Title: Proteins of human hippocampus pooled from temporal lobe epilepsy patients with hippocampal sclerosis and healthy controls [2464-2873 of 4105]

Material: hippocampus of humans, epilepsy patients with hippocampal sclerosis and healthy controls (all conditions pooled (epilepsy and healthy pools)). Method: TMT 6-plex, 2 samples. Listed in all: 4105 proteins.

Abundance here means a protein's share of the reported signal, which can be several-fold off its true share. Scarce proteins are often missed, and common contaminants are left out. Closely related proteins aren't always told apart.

* LGALSL (Galectin-related protein); 36 ppm
* HCN1 (Potassium/sodium hyperpolarization-activated cyclic nucleotide-gated channel 1); 36 ppm
* SPG7 (Mitochondrial inner membrane m-AAA protease component paraplegin); 36 ppm
* RPTOR (Regulatory-associated protein of mTOR); 36 ppm
* DHRS11 (Dehydrogenase/reductase SDR family member 11); 36 ppm
* SCRIB (Protein scribble homolog); 36 ppm
* MEMO1 (Protein MEMO1); 36 ppm
* GLG1 (Golgi apparatus protein 1); 36 ppm
* HTRA2 (Serine protease HTRA2, mitochondrial); 36 ppm
* FKBP5 (Peptidyl-prolyl cis-trans isomerase FKBP5); 36 ppm
* ADAM10 (Disintegrin and metalloproteinase domain-containing protein 10); 36 ppm
* SCFD1 (Sec1 family domain-containing protein 1); 36 ppm
* LRRC4B (Leucine-rich repeat-containing protein 4B); 36 ppm
* ABCF3 (ATP-binding cassette sub-family F member 3); 36 ppm
* VWA8 (von Willebrand factor A domain-containing protein 8); 36 ppm
* MARK3 (MAP/microtubule affinity-regulating kinase 3); 36 ppm
* P2RX7 (P2X purinoceptor 7); 36 ppm
* CTSA (Lysosomal protective protein); 36 ppm
* MGMT (Methylated-DNA--protein-cysteine methyltransferase); 36 ppm
* FHIT (Bis(5'-adenosyl)-triphosphatase); 36 ppm
* GFER (FAD-linked sulfhydryl oxidase ALR); 36 ppm
* MRPS22 (Small ribosomal subunit protein mS22); 36 ppm
* TRAPPC12 (Trafficking protein particle complex subunit 12); 36 ppm
* CFH (Complement factor H); 36 ppm
* AP3B1 (AP-3 complex subunit beta-1); 36 ppm
* RBBP9 (Serine hydrolase RBBP9); 36 ppm
* NAV1 (Neuron navigator 1); 36 ppm
* SNX32 (Sorting nexin-32); 36 ppm
* OCIAD2 (OCIA domain-containing protein 2); 36 ppm
* NMNAT3 (Nicotinamide/nicotinic acid mononucleotide adenylyltransferase 3); 36 ppm
* IGLON5 (IgLON family member 5); 36 ppm
* MACROD1 (ADP-ribose glycohydrolase MACROD1); 36 ppm
* TUBG1 (Tubulin gamma-1 chain); 36 ppm
* CCDC92 (Coiled-coil domain-containing protein 92); 35 ppm
* RPL17 (Large ribosomal subunit protein uL22); 35 ppm
* SYT12 (Synaptotagmin-12); 35 ppm
* PPM1F (Protein phosphatase 1F); 35 ppm
* RSU1 (Ras suppressor protein 1); 35 ppm
* STIM1 (Stromal interaction molecule 1); 35 ppm
* FAM171A1 (Protein FAM171A1); 35 ppm
* TATDN3 (Deoxyribonuclease TATDN3); 35 ppm
* PMPCA (Mitochondrial-processing peptidase subunit alpha); 35 ppm
* SEH1L (Nucleoporin SEH1); 35 ppm
* CHID1 (Chitinase domain-containing protein 1); 35 ppm
* BSDC1 (BSD domain-containing protein 1); 35 ppm
* HNRNPLL (Heterogeneous nuclear ribonucleoprotein L-like); 35 ppm
* DRG2 (Developmentally-regulated GTP-binding protein 2); 35 ppm
* ATP2C1 (Calcium-transporting ATPase type 2C member 1); 35 ppm
* MTMR9 (Myotubularin-related protein 9); 35 ppm
* AP2S1 (AP-2 complex subunit sigma); 35 ppm
* GOLGA4 (Golgin subfamily A member 4); 35 ppm
* SPARCL1 (SPARC-like protein 1); 35 ppm
* ARMC1 (Armadillo repeat-containing protein 1); 35 ppm
* STK4 (Serine/threonine-protein kinase 4); 35 ppm
* MYCBP2 (E3 ubiquitin-protein ligase MYCBP2); 34 ppm
* FMR1 (Fragile X messenger ribonucleoprotein 1); 34 ppm
* SH2D5 (SH2 domain-containing protein 5); 34 ppm
* GAD1 (Glutamate decarboxylase 1); 34 ppm
* PCP4L1 (Purkinje cell protein 4-like protein 1); 34 ppm
* PSMD8 (26S proteasome non-ATPase regulatory subunit 8); 34 ppm
* SDR39U1 (Epimerase family protein SDR39U1); 34 ppm
* HCFC1 (Host cell factor 1); 34 ppm
* SCRN3 (Secernin-3); 34 ppm
* BAG5 (BAG family molecular chaperone regulator 5); 34 ppm
* RALGAPA1 (Ral GTPase-activating protein subunit alpha-1); 34 ppm
* RDH13 (Retinol dehydrogenase 13); 34 ppm
* OXSR1 (Serine/threonine-protein kinase OSR1); 34 ppm
* ATG5 (Autophagy protein 5); 34 ppm
* EML1 (Echinoderm microtubule-associated protein-like 1); 34 ppm
* SRC (Proto-oncogene tyrosine-protein kinase Src); 34 ppm
* DGKA (Diacylglycerol kinase alpha); 34 ppm
* CREG1 (Protein CREG1); 33 ppm
* PRUNE1 (Exopolyphosphatase PRUNE1); 33 ppm
* VPS37C (Vacuolar protein sorting-associated protein 37C); 33 ppm
* APIP (Methylthioribulose-1-phosphate dehydratase); 33 ppm
* TMX1 (Thioredoxin-related transmembrane protein 1); 33 ppm
* MBOAT7 (Membrane-bound acylglycerophosphatidylinositol O-acyltransferase MBOAT7); 33 ppm
* SIK3 (Serine/threonine-protein kinase SIK3); 33 ppm
* SYNPR (Synaptoporin); 33 ppm
* ATG3 (Ubiquitin-like-conjugating enzyme ATG3); 33 ppm
* ILVBL (2-hydroxyacyl-CoA lyase 2); 33 ppm
* GPSM1 (G-protein-signaling modulator 1); 33 ppm
* RAB9A (Ras-related protein Rab-9A); 33 ppm
* COL6A2 (Collagen alpha-2(VI) chain); 33 ppm
* C12orf57 (Protein C10); 33 ppm
* ASL (Argininosuccinate lyase); 33 ppm
* NTPCR (Cancer-related nucleoside-triphosphatase); 33 ppm
* HTT (Huntingtin); 33 ppm
* HSPB6 (Heat shock protein beta-6); 33 ppm
* PRKAB2 (5'-AMP-activated protein kinase subunit beta-2); 33 ppm
* YJEFN3 (YjeF N-terminal domain-containing protein 3); 33 ppm
* DAAM2 (Disheveled-associated activator of morphogenesis 2); 33 ppm
* EPHX2 (Bifunctional epoxide hydrolase 2); 33 ppm
* RPA3 (Replication protein A 14 kDa subunit); 33 ppm
* WDFY3 (WD repeat and FYVE domain-containing protein 3); 33 ppm
* SCRG1 (Scrapie-responsive protein 1); 33 ppm
* PDF (Peptide deformylase, mitochondrial); 33 ppm
* KIAA1671 (Uncharacterized protein KIAA1671); 33 ppm
* DCUN1D1 (DCN1-like protein 1); 33 ppm
* PSME2 (Proteasome activator complex subunit 2); 33 ppm
* ACAP2 (Arf-GAP with coiled-coil, ANK repeat and PH domain-containing protein 2); 33 ppm
* CAVIN2 (Caveolae-associated protein 2); 33 ppm
* PRRC2C (Protein PRRC2C); 33 ppm
* STX4 (Syntaxin-4); 32 ppm
* SPRED1 (Sprouty-related, EVH1 domain-containing protein 1); 32 ppm
* PTGR3 (Prostaglandin reductase 3); 32 ppm
* TTC9B (Tetratricopeptide repeat protein 9B); 32 ppm
* EVI5L (EVI5-like protein); 32 ppm
* RANBP9 (Ran-binding protein 9); 32 ppm
* TCEAL6 (Transcription elongation factor A protein-like 6); 32 ppm
* DGKQ (Diacylglycerol kinase theta); 32 ppm
* SERPINF1 (Pigment epithelium-derived factor); 32 ppm
* TSC22D4 (TSC22 domain family protein 4); 32 ppm
* DCTN6 (Dynactin subunit 6); 32 ppm
* ALDOB (Fructose-bisphosphate aldolase B); 32 ppm
* UBAC1 (Ubiquitin-associated domain-containing protein 1); 32 ppm
* ZC3H15 (Zinc finger CCCH domain-containing protein 15); 32 ppm
* MICAL3 ([F-actin]-monooxygenase MICAL3); 32 ppm
* GRK2 (Beta-adrenergic receptor kinase 1); 32 ppm
* LINGO1 (Leucine-rich repeat and immunoglobulin-like domain-containing nogo receptor-interacting protein 1); 32 ppm
* FDX2 (Ferredoxin-2, mitochondrial); 32 ppm
* SMAD4 (Mothers against decapentaplegic homolog 4); 32 ppm
* SPON1 (Spondin-1); 32 ppm
* DAZAP1 (DAZ-associated protein 1); 32 ppm
* CARNS1 (Carnosine synthase 1); 32 ppm
* EHD2 (EH domain-containing protein 2); 32 ppm
* CPNE8 (Copine-8); 32 ppm
* BUB3 (Mitotic checkpoint protein BUB3); 32 ppm
* MKRN2 (E3 ubiquitin-protein ligase makorin-2); 32 ppm
* SNRPA1 (U2 small nuclear ribonucleoprotein A'); 32 ppm
* RALB (Ras-related protein Ral-B); 32 ppm
* KATNAL1 (Katanin p60 ATPase-containing subunit A-like 1); 32 ppm
* ARL8A (ADP-ribosylation factor-like protein 8A); 32 ppm
* CCDC177 (Coiled-coil domain-containing protein 177); 32 ppm
* VPS37A (Vacuolar protein sorting-associated protein 37A); 32 ppm
* COL18A1 (Collagen alpha-1(XVIII) chain); 32 ppm
* NUDCD2 (NudC domain-containing protein 2); 32 ppm
* ARHGAP5 (Rho GTPase-activating protein 5); 31 ppm
* PLEKHA6 (Pleckstrin homology domain-containing family A member 6); 31 ppm
* RPA2 (Replication protein A 32 kDa subunit); 31 ppm
* COPS6 (COP9 signalosome complex subunit 6); 31 ppm
* PTPRE (Receptor-type tyrosine-protein phosphatase epsilon); 31 ppm
* KALRN (Kalirin); 31 ppm
* MCEE (Methylmalonyl-CoA epimerase, mitochondrial); 31 ppm
* PIK3R2 (Phosphatidylinositol 3-kinase regulatory subunit beta); 31 ppm
* RABL6 (Rab-like protein 6); 31 ppm
* UBA3 (NEDD8-activating enzyme E1 catalytic subunit); 31 ppm
* EIF2B3 (Translation initiation factor eIF2B subunit gamma); 31 ppm
* CLYBL (Citramalyl-CoA lyase, mitochondrial); 31 ppm
* STXBP5L (Syntaxin-binding protein 5-like); 31 ppm
* MMAB (Corrinoid adenosyltransferase MMAB); 31 ppm
* SNRPE (Small nuclear ribonucleoprotein E); 31 ppm
* RO60 (RNA-binding protein RO60); 31 ppm
* HACD3 (Very-long-chain (3R)-3-hydroxyacyl-CoA dehydratase 3); 31 ppm
* SNTB2 (Beta-2-syntrophin); 31 ppm
* RGS10 (Regulator of G-protein signaling 10); 31 ppm
* ADHFE1 (Hydroxyacid-oxoacid transhydrogenase, mitochondrial); 31 ppm
* SRSF4 (Serine/arginine-rich splicing factor 4); 31 ppm
* EARS2 (Nondiscriminating glutamyl-tRNA synthetase EARS2, mitochondrial); 31 ppm
* CSNK2B (Casein kinase II subunit beta); 31 ppm
* PRELP (Prolargin); 31 ppm
* NCLN (BOS complex subunit NCLN); 31 ppm
* EIF3H (Eukaryotic translation initiation factor 3 subunit H); 31 ppm
* NDUFAF4 (NADH dehydrogenase [ubiquinone] 1 alpha subcomplex assembly factor 4); 31 ppm
* LPP (Lipoma-preferred partner); 31 ppm
* PODXL (Podocalyxin); 30 ppm
* NDUFAF6 (NADH dehydrogenase (ubiquinone) complex I, assembly factor 6); 30 ppm
* GAMT (Guanidinoacetate N-methyltransferase); 30 ppm
* WDR82 (WD repeat-containing protein 82); 30 ppm
* HEXB (Beta-hexosaminidase subunit beta); 30 ppm
* PON2 (Serum paraoxonase/arylesterase 2); 30 ppm
* NRN1 (Neuritin); 30 ppm
* PARS2 (Probable proline--tRNA ligase, mitochondrial); 30 ppm
* ASNS (Asparagine synthetase [glutamine-hydrolyzing]); 30 ppm
* TECPR1 (Tectonin beta-propeller repeat-containing protein 1); 30 ppm
* IGKV3D-11 (Immunoglobulin kappa variable 3D-11); 30 ppm
* LRRTM1 (Leucine-rich repeat transmembrane neuronal protein 1); 30 ppm
* MMAA (Methylmalonic aciduria type A protein, mitochondrial); 30 ppm
* CKAP4 (Cytoskeleton-associated protein 4); 30 ppm
* VPS52 (Vacuolar protein sorting-associated protein 52 homolog); 30 ppm
* DGKH (Diacylglycerol kinase eta); 30 ppm
* FMN2 (Formin-2); 30 ppm
* SLC24A2 (Sodium/potassium/calcium exchanger 2); 30 ppm
* PKIA (cAMP-dependent protein kinase inhibitor alpha); 30 ppm
* JPT2 (Jupiter microtubule associated homolog 2); 30 ppm
* FAM107B (Protein FAM107B); 30 ppm
* APPL2 (DCC-interacting protein 13-beta); 30 ppm
* PLCG1 (1-phosphatidylinositol 4,5-bisphosphate phosphodiesterase gamma-1); 30 ppm
* ACSBG1 (Long-chain-fatty-acid--CoA ligase ACSBG1); 30 ppm
* CDK17 (Cyclin-dependent kinase 17); 30 ppm
* EIF6 (Eukaryotic translation initiation factor 6); 30 ppm
* RPS18 (Small ribosomal subunit protein uS13); 30 ppm
* BORCS7 (BLOC-1-related complex subunit 7); 30 ppm
* SHISA6 (Protein shisa-6); 30 ppm
* NEK9 (Serine/threonine-protein kinase Nek9); 30 ppm
* SEC22B (Vesicle-trafficking protein SEC22b); 30 ppm
* RUFY2 (RUN and FYVE domain-containing protein 2); 29 ppm
* ROCK1 (Rho-associated protein kinase 1); 29 ppm
* ATP6AP1 (V-type proton ATPase subunit S1); 29 ppm
* ACSL3 (Fatty acid CoA ligase Acsl3); 29 ppm
* IRS2 (Insulin receptor substrate 2); 29 ppm
* HOPX (Homeodomain-only protein); 29 ppm
* ITPR1 (Inositol 1,4,5-trisphosphate-gated calcium channel ITPR1); 29 ppm
* ICAM1 (Intercellular adhesion molecule 1); 29 ppm
* TMED8 (Protein TMED8); 29 ppm
* NASP (Nuclear autoantigenic sperm protein); 29 ppm
* EFHD1 (EF-hand domain-containing protein D1); 29 ppm
* OSCP1 (Protein OSCP1); 29 ppm
* SCARB2 (Lysosome membrane protein 2); 29 ppm
* GFRA2 (GDNF family receptor alpha-2); 29 ppm
* TEX2 (Testis-expressed protein 2); 29 ppm
* PPP2R2C (Serine/threonine-protein phosphatase 2A 55 kDa regulatory subunit B gamma isoform); 29 ppm
* TXNDC9 (Thioredoxin domain-containing protein 9); 29 ppm
* RBMXL1 (RNA binding motif protein, X-linked-like-1); 29 ppm
* PSD2 (PH and SEC7 domain-containing protein 2); 29 ppm
* MARK4 (MAP/microtubule affinity-regulating kinase 4); 29 ppm
* CYB5B (Cytochrome b5 type B); 29 ppm
* PLBD2 (Putative phospholipase B-like 2); 29 ppm
* TMEM263 (Transmembrane protein 263); 29 ppm
* EIF3F (Eukaryotic translation initiation factor 3 subunit F); 29 ppm
* CERT1 (Ceramide transfer protein); 29 ppm
* SYNM (Synemin); 29 ppm
* RTCA (RNA 3'-terminal phosphate cyclase); 29 ppm
* OTUD6B (Deubiquitinase OTUD6B); 29 ppm
* COMMD9 (COMM domain-containing protein 9); 29 ppm
* PHF5A (PHD finger-like domain-containing protein 5A); 29 ppm
* ARHGAP23 (Rho GTPase-activating protein 23); 29 ppm
* TTLL12 (Tubulin--tyrosine ligase-like protein 12); 29 ppm
* ZFYVE1 (Zinc finger FYVE domain-containing protein 1); 29 ppm
* RPL35A (Large ribosomal subunit protein eL33); 29 ppm
* MRPS16 (Small ribosomal subunit protein bS16m); 28 ppm
* USP8 (Ubiquitin carboxyl-terminal hydrolase 8); 28 ppm
* LYSMD1 (LysM and putative peptidoglycan-binding domain-containing protein 1); 28 ppm
* DNAJC12 (DnaJ homolog subfamily C member 12); 28 ppm
* STK38L (Serine/threonine-protein kinase 38-like); 28 ppm
* SQOR (Sulfide:quinone oxidoreductase, mitochondrial); 28 ppm
* DNAJC19 (Mitochondrial import inner membrane translocase subunit TIM14); 28 ppm
* PRKAG2 (5'-AMP-activated protein kinase subunit gamma-2); 28 ppm
* BAALC (Brain and acute leukemia cytoplasmic protein); 28 ppm
* TK2 (Thymidine kinase 2, mitochondrial); 28 ppm
* REPS1 (RalBP1-associated Eps domain-containing protein 1); 28 ppm
* FBXL16 (F-box/LRR-repeat protein 16); 28 ppm
* SULT4A1 (Sulfotransferase 4A1); 28 ppm
* NUDT9 (ADP-ribose pyrophosphatase, mitochondrial); 28 ppm
* VPS51 (Vacuolar protein sorting-associated protein 51 homolog); 28 ppm
* FXYD7 (FXYD domain-containing ion transport regulator 7); 28 ppm
* GBE1 (1,4-alpha-glucan-branching enzyme); 28 ppm
* TOMM6 (Mitochondrial import receptor subunit TOM6 homolog); 28 ppm
* CPT1A (Carnitine O-palmitoyltransferase 1, liver isoform); 28 ppm
* SRPK2 (SRSF protein kinase 2); 28 ppm
* BEGAIN (Brain-enriched guanylate kinase-associated protein); 28 ppm
* TBC1D10B (TBC1 domain family member 10B); 28 ppm
* SLMAP (Sarcolemmal membrane-associated protein); 28 ppm
* SF3B1 (Splicing factor 3B subunit 1); 28 ppm
* CHMP2B (Charged multivesicular body protein 2b); 28 ppm
* ATG16L1 (Autophagy-related protein 16-1); 28 ppm
* BTF3L4 (Transcription factor BTF3 homolog 4); 28 ppm
* QRSL1 (Glutamyl-tRNA(Gln) amidotransferase subunit A, mitochondrial); 28 ppm
* PLEKHA5 (Pleckstrin homology domain-containing family A member 5); 28 ppm
* RB1CC1 (RB1-inducible coiled-coil protein 1); 28 ppm
* HEBP2 (Heme-binding protein 2); 28 ppm
* PLXNB2 (Plexin-B2); 27 ppm
* D2HGDH (D-2-hydroxyglutarate dehydrogenase, mitochondrial); 27 ppm
* NRXN2 (Neurexin-2); 27 ppm
* C19orf25 (UPF0449 protein C19orf25); 27 ppm
* COQ7 (NADPH-dependent 3-demethoxyubiquinone 3-hydroxylase, mitochondrial); 27 ppm
* RAB2B (Ras-related protein Rab-2B); 27 ppm
* FHL2 (Four and a half LIM domains protein 2); 27 ppm
* PEX14 (Peroxisomal membrane protein PEX14); 27 ppm
* ABLIM3 (Actin-binding LIM protein 3); 27 ppm
* ABHD16A (Phosphatidylserine lipase ABHD16A); 27 ppm
* CENPV (Centromere protein V); 27 ppm
* TNS3 (Tensin-3); 27 ppm
* OSTF1 (Osteoclast-stimulating factor 1); 27 ppm
* GAB1 (GRB2-associated-binding protein 1); 27 ppm
* NID2 (Nidogen-2); 27 ppm
* ABL2 (Tyrosine-protein kinase ABL2); 27 ppm
* MPDZ (Multiple PDZ domain protein); 27 ppm
* FXR2 (RNA-binding protein FXR2); 27 ppm
* SLC25A13 (Electrogenic aspartate/glutamate antiporter SLC25A13, mitochondrial); 27 ppm
* PPFIA1 (Liprin-alpha-1); 27 ppm
* YBX1 (Y-box-binding protein 1); 27 ppm
* SLC7A14 (Solute carrier family 7 member 14); 27 ppm
* AKT1S1 (Proline-rich AKT1 substrate 1); 26 ppm
* IQSEC3 (IQ motif and SEC7 domain-containing protein 3); 26 ppm
* ARSB (Arylsulfatase B); 26 ppm
* PPM1B (Protein phosphatase 1B); 26 ppm
* HSDL1 (Inactive hydroxysteroid dehydrogenase-like protein 1); 26 ppm
* PCK2 (Phosphoenolpyruvate carboxykinase [GTP], mitochondrial); 26 ppm
* ETNPPL (Ethanolamine-phosphate phospho-lyase); 26 ppm
* ECI1 (Enoyl-CoA delta isomerase 1, mitochondrial); 26 ppm
* AKR1C2 (Aldo-keto reductase family 1 member C2); 26 ppm
* CCDC43 (Coiled-coil domain-containing protein 43); 26 ppm
* RABEP2 (Rab GTPase-binding effector protein 2); 26 ppm
* CTH (Cystathionine gamma-lyase); 26 ppm
* SWAP70 (Switch-associated protein 70); 26 ppm
* PDE1C (Dual specificity calcium/calmodulin-dependent 3',5'-cyclic nucleotide phosphodiesterase 1C); 26 ppm
* UAP1 (UDP-N-acetylhexosamine pyrophosphorylase); 26 ppm
* CDH10 (Cadherin-10); 26 ppm
* GLYR1 (Cytokine-like nuclear factor N-PAC); 26 ppm
* PNPLA8 (Calcium-independent phospholipase A2-gamma); 26 ppm
* GMPR (GMP reductase 1); 26 ppm
* NQO1 (NAD(P)H dehydrogenase [quinone] 1); 26 ppm
* TANGO2 (Transport and Golgi organization protein 2 homolog); 26 ppm
* RPS27 (Small ribosomal subunit protein eS27); 26 ppm
* CLNS1A (Methylosome subunit pICln); 26 ppm
* TPMT (Thiopurine S-methyltransferase); 26 ppm
* DPY30 (Protein dpy-30 homolog); 26 ppm
* PHLDA3 (Pleckstrin homology-like domain family A member 3); 26 ppm
* KCND3 (A-type voltage-gated potassium channel KCND3); 26 ppm
* EEF1E1 (Eukaryotic translation elongation factor 1 epsilon-1); 26 ppm
* EIF3G (Eukaryotic translation initiation factor 3 subunit G); 26 ppm
* THTPA (Thiamine-triphosphatase); 26 ppm
* EIF4A3 (Eukaryotic initiation factor 4A-III); 26 ppm
* RAP1A (Ras-related protein Rap-1A); 26 ppm
* PDLIM3 (PDZ and LIM domain protein 3); 26 ppm
* KIF21B (Kinesin-like protein KIF21B); 26 ppm
* CTSH (Pro-cathepsin H); 26 ppm
* FRRS1L (DOMON domain-containing protein FRRS1L); 26 ppm
* C11orf68 (UPF0696 protein C11orf68); 26 ppm
* CPEB3 (Cytoplasmic polyadenylation element-binding protein 3); 26 ppm
* SEC24C (Protein transport protein Sec24C); 25 ppm
* RHOC (Rho-related GTP-binding protein RhoC); 25 ppm
* METAP1 (Methionine aminopeptidase 1); 25 ppm
* MTARC1 (Mitochondrial amidoxime-reducing component 1); 25 ppm
* SETD7 (Histone-lysine N-methyltransferase SETD7); 25 ppm
* ABHD12 (Lysophosphatidylserine lipase ABHD12); 25 ppm
* PRPSAP1 (Phosphoribosyl pyrophosphate synthase-associated protein 1); 25 ppm
* CAV1 (Caveolin-1); 25 ppm
* SEMA4D (Semaphorin-4D); 25 ppm
* ARL2 (ADP-ribosylation factor-like protein 2); 25 ppm
* VPS37B (Vacuolar protein sorting-associated protein 37B); 25 ppm
* HYCC2 (Hyccin 2); 25 ppm
* AGT (Angiotensinogen); 25 ppm
* CHMP7 (Charged multivesicular body protein 7); 25 ppm
* CNN1 (Calponin-1); 25 ppm
* AHCYL2 (Adenosylhomocysteinase 3); 25 ppm
* TIMM10B (Mitochondrial import inner membrane translocase subunit Tim10 B); 25 ppm
* USP47 (Ubiquitin carboxyl-terminal hydrolase 47); 25 ppm
* IPO7 (Importin-7); 25 ppm
* RAB31 (Ras-related protein Rab-31); 25 ppm
* MPP7 (MAGUK p55 subfamily member 7); 25 ppm
* CSNK2A2 (Casein kinase II subunit alpha'); 25 ppm
* CISD3 (CDGSH iron-sulfur domain-containing protein 3, mitochondrial); 25 ppm
* SNX17 (Sorting nexin-17); 25 ppm
* CD55 (Complement decay-accelerating factor); 25 ppm
* DHRS7 (Dehydrogenase/reductase SDR family member 7); 25 ppm
* PLCH2 (1-phosphatidylinositol 4,5-bisphosphate phosphodiesterase eta-2); 25 ppm
* SMCR8 (Guanine nucleotide exchange protein SMCR8); 25 ppm
* ATG4B (Cysteine protease ATG4B); 25 ppm
* MRPS11 (Small ribosomal subunit protein uS11m); 25 ppm
* DNPEP (Aspartyl aminopeptidase); 25 ppm
* LIN7B (Protein lin-7 homolog B); 25 ppm
* UMPS (Uridine 5'-monophosphate synthase); 25 ppm
* CDS2 (Phosphatidate cytidylyltransferase 2); 25 ppm
* EIF2A (Eukaryotic translation initiation factor 2A); 25 ppm
* NRIP2 (Nuclear receptor-interacting protein 2); 25 ppm
* MRE11 (Double-strand break repair protein MRE11); 25 ppm
* COQ3 (Ubiquinone biosynthesis O-methyltransferase, mitochondrial); 25 ppm
* ADGRB2 (Adhesion G protein-coupled receptor B2); 25 ppm
* TMPO (Lamina-associated polypeptide 2, isoform alpha); 25 ppm
* COA3 (Cytochrome c oxidase assembly factor 3 homolog, mitochondrial); 25 ppm
* FAM81A (Protein FAM81A); 25 ppm
* HERC4 (Probable E3 ubiquitin-protein ligase HERC4); 25 ppm
* SCAMP4 (Secretory carrier-associated membrane protein 4); 25 ppm
* TRAPPC4 (Trafficking protein particle complex subunit 4); 25 ppm
* VIPAS39 (Spermatogenesis-defective protein 39 homolog); 25 ppm
* POFUT1 (GDP-fucose protein O-fucosyltransferase 1); 25 ppm
* GCC2 (GRIP and coiled-coil domain-containing protein 2); 25 ppm
* TBC1D9B (TBC1 domain family member 9B); 25 ppm
* ATP1B3 (Sodium/potassium-transporting ATPase subunit beta-3); 25 ppm
* TRAPPC8 (Trafficking protein particle complex subunit 8); 25 ppm
* UBFD1 (Ubiquitin domain-containing protein UBFD1); 25 ppm
* UBXN4 (UBX domain-containing protein 4); 25 ppm
* MRRF (Ribosome-recycling factor, mitochondrial); 25 ppm
* LIPA (Lysosomal acid lipase/cholesteryl ester hydrolase); 24 ppm
* PHAF1 (Phagosome assembly factor 1); 24 ppm
* PPP2R2D (Serine/threonine-protein phosphatase 2A 55 kDa regulatory subunit B delta isoform); 24 ppm
* HTATIP2 (Protein HTATIP2); 24 ppm
* OPHN1 (Oligophrenin-1); 24 ppm
* PTN (Pleiotrophin); 24 ppm
* PPP1R1A (Protein phosphatase 1 regulatory subunit 1A); 24 ppm
* REEP2 (Receptor expression-enhancing protein 2); 24 ppm
* RILPL1 (RILP-like protein 1); 24 ppm
* ADAR (Double-stranded RNA-specific adenosine deaminase); 24 ppm
* TAB1 (TGF-beta-activated kinase 1 and MAP3K7-binding protein 1); 24 ppm
* SERPING1 (Plasma protease C1 inhibitor); 24 ppm
* SCRN2 (Secernin-2); 24 ppm
* PAPSS1 (Bifunctional 3'-phosphoadenosine 5'-phosphosulfate synthase 1); 24 ppm
* MYO1B (Unconventional myosin-Ib); 24 ppm
* JAKMIP3 (Janus kinase and microtubule-interacting protein 3); 24 ppm
* SF3A3 (Splicing factor 3A subunit 3); 24 ppm
* PGP (Glycerol-3-phosphate phosphatase); 24 ppm
* ADPRS (ADP-ribosylhydrolase ARH3); 24 ppm
* TUBB8 (Tubulin beta-8 chain); 24 ppm
* LSM14B (Protein LSM14 homolog B); 24 ppm
* PTPN1 (Tyrosine-protein phosphatase non-receptor type 1); 24 ppm
* SEC24B (Protein transport protein Sec24B); 24 ppm
* CCAR1 (Cell division cycle and apoptosis regulator protein 1); 24 ppm
* PCDH7 (Protocadherin-7); 24 ppm
* CHN2 (Beta-chimaerin); 24 ppm
* GNS (N-acetylglucosamine-6-sulfatase); 24 ppm
* LYN (Tyrosine-protein kinase Lyn); 24 ppm
* MDP1 (Magnesium-dependent phosphatase 1); 24 ppm
* KCNQ2 (Potassium voltage-gated channel subfamily KQT member 2); 24 ppm
* PPP1CC (Serine/threonine-protein phosphatase PP1-gamma catalytic subunit); 24 ppm
* MYL9 (Myosin regulatory light polypeptide 9); 24 ppm
* SMAP1 (Stromal membrane-associated protein 1); 24 ppm
* CPQ (Carboxypeptidase Q); 24 ppm
* CACNG8 (Voltage-dependent calcium channel gamma-8 subunit); 24 ppm